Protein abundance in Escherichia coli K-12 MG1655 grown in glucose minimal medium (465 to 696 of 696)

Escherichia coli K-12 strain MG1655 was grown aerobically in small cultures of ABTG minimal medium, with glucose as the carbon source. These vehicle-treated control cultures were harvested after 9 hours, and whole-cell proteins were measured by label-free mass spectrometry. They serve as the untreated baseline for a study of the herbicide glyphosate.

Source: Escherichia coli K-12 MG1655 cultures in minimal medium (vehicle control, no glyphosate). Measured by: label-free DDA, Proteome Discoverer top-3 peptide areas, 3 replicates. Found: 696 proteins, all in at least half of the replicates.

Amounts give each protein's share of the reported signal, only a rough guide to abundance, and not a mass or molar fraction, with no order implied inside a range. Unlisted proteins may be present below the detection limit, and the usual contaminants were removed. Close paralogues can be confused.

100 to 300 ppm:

| symbol | accession |
| --- | --- |
| acuI | P26646 |
| adiC | P60061 |
| artJ | P30860 |
| btsT | P39396 |
| cpxR | P0AE88 |
| dapA | P0A6L2 |
| darP | P0A8X0 |
| dcp | P24171 |
| dld | P06149 |
| entA | P15047 |
| frdA | P00363 |
| ftsN | P29131 |
| galU | P0AEP3 |
| gltI | P37902 |
| glyQ | P00960 |
| hisA | P10371 |
| kgtP | P0AEX3 |
| lamB | P02943 |
| lpxA | P0A722 |
| maeB | P76558 |
| malP | P00490 |
| pepQ | P21165 |
| phoP | P23836 |
| pspA | P0AFM6 |
| purF | P0AG16 |
| ribC | P0AFU8 |
| rodZ | P27434 |
| sseA | P31142 |
| surA | P0ABZ6 |
| trxA | P0AA25 |
| tyrB | P04693 |
| wbbI | P37749 |
| ydiJ | P77748 |

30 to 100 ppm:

| gene name | protein id |
| --- | --- |
| acnA | P25516 |
| acrB | P31224 |
| aldA | P25553 |
| argA | P0A6C5 |
| argD | P18335 |
| aroB | P07639 |
| aroH | P00887 |
| asnA | P00963 |
| bcp | P0AE52 |
| can | P61517 |
| cfa | P0A9H7 |
| cpxA | P0AE82 |
| crl | P24251 |
| cspE | P0A972 |
| cysI | P17846 |
| cysJ | P38038 |
| cysN | P23845 |
| degP | P0C0V0 |
| deoA | P07650 |
| deoC | P0A6L0 |
| der | P0A6P5 |
| dhaK | P76015 |
| dkgA | Q46857 |
| dsbB | P0A6M2 |
| eda | P0A955 |
| efeO | P0AB24 |
| elbB | P0ABU5 |
| entB | P0ADI4 |
| epd | P0A9B6 |
| fabH | P0A6R0 |
| fabY | P0ADQ2 |
| fabZ | P0A6Q6 |
| fbp | P0A993 |
| fhuE | P16869 |
| folX | P0AC19 |
| fpr | P28861 |
| ftsA | P0ABH0 |
| ftsE | P0A9R7 |
| ftsX | P0AC30 |
| fur | P0A9A9 |
| galM | P0A9C3 |
| gcvT | P27248 |
| glgC | P0A6V1 |
| glpX | P0A9C9 |
| gpsA | P0A6S7 |
| gpt | P0A9M5 |
| gshA | P0A6W9 |
| gsiA | P75796 |
| hcxB | P30178 |
| hemY | P0ACB7 |
| hflX | P25519 |
| hisJ | P0AEU0 |
| ilvH | P00894 |
| katG | P13029 |
| kdsB | P04951 |
| lepB | P00803 |
| leuC | P0A6A6 |
| livK | P04816 |
| lpoA | P45464 |
| lptB | P0A9V1 |
| maeA | P26616 |
| malE | P0AEX9 |
| manA | P00946 |
| manX | P69797 |
| mlaC | P0ADV7 |
| mnmE | P25522 |
| moeA | P12281 |
| msrC | P76270 |
| mtlA | P00550 |
| mukB | P22523 |
| mutS | P23909 |
| nagC | P0AF20 |
| narG | P09152 |
| nrdE | P39452 |
| nuoA | P0AFC3 |
| nuoC | P33599 |
| obgE | P42641 |
| pcnB | P0ABF1 |
| pdxB | P05459 |
| pdxH | P0AFI7 |
| pepB | P37095 |
| polA | P00582 |
| potA | P69874 |
| potF | P31133 |
| ppk | P0A7B1 |
| ppx | P0AFL6 |
| prfA | P0A7I0 |
| proA | P07004 |
| pssA | P23830 |
| ptsP | P37177 |
| pxpC | P75745 |
| qmcA | P0AA53 |
| rbfA | P0A7G2 |
| rcsD | P39838 |
| rdgC | P36767 |
| ribD | P25539 |
| rlmE | P0C0R7 |
| rlpA | P10100 |
| rsuA | P0AA43 |
| speG | P0A951 |
| srmB | P21507 |
| sucA | P0AFG3 |
| tolQ | P0ABU9 |
| trpA | P0A877 |
| trpC | P00909 |
| tyrA | P07023 |
| udp | P12758 |
| usg | P08390 |
| ushA | P07024 |
| uvrB | P0A8F8 |
| yaiL | P51024 |
| yajO | P77735 |
| ybcJ | P0AAS7 |
| ybiT | P0A9U3 |
| yccJ | P0AB14 |
| ydhR | P0ACX3 |
| ydjY | P76220 |
| yeaD | P39173 |
| yfcZ | P0AD33 |
| yfeY | P76537 |
| yfiF | P0AGJ5 |
| yggE | P0ADS6 |
| yghU | Q46845 |
| ygiB | P0ADT2 |
| ygiF | P30871 |
| yhhW | P46852 |
| yiiM | P32157 |
| yiiS | P32162 |
| zipA | P77173 |

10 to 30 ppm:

| gene | accession |
| --- | --- |
| btuE | P06610 |
| dadA | P0A6J5 |
| dapF | P0A6K1 |
| deaD | P0A9P6 |
| deoD | P0ABP8 |
| dnaA | P03004 |
| dnaX | P06710 |
| entC | P0AEJ2 |
| flu | P39180 |
| frsA | P04335 |
| glcB | P37330 |
| glnE | P30870 |
| gloC | P75849 |
| gshB | P04425 |
| hemE | P29680 |
| hisH | P60595 |
| katE | P21179 |
| kdgR | P76268 |
| kdsD | P45395 |
| livF | P22731 |
| lldD | P33232 |
| mdoH | P62517 |
| metN | P30750 |
| mgtA | P0ABB8 |
| modA | P37329 |
| mprA | P0ACR9 |
| murD | P14900 |
| murE | P22188 |
| murG | P17443 |
| nagB | P0A759 |
| nikA | P33590 |
| nirB | P08201 |
| pckA | P22259 |
| plsB | P0A7A7 |
| purR | P0ACP7 |
| radA | P24554 |
| rapA | P60240 |
| rlmI | P75876 |
| rsmB | P36929 |
| sdhA | P0AC41 |
| selD | P16456 |
| solA | P40874 |
| sthA | P27306 |
| tehB | P25397 |
| trhP | P76403 |
| tsx | P0A927 |
| ubiK | Q46868 |
| uvrA | P0A698 |
| wzzB | P76372 |
| ychF | P0ABU2 |
| yejK | P33920 |
| yigI | P0ADP2 |

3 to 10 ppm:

| gene name | protein id |
| --- | --- |
| argF | P06960 |
| folC | P08192 |
| gldA | P0A9S5 |
| mak | P23917 |
| nmpC | P21420 |
| qorA | P28304 |
| rbsB | P02925 |
| rlmL | P75864 |
| rpiB | P37351 |
| rpmF | P0A7N4 |
| rsmC | P39406 |
| slyD | P0A9K9 |
| trpGD | P00904 |
| ydcF | P34209 |
| yqjH | Q46871 |

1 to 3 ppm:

| gene | protein id |
| --- | --- |
| dnaB | P0ACB0 |
| nuoG | P33602 |
| ppnN | P0ADR8 |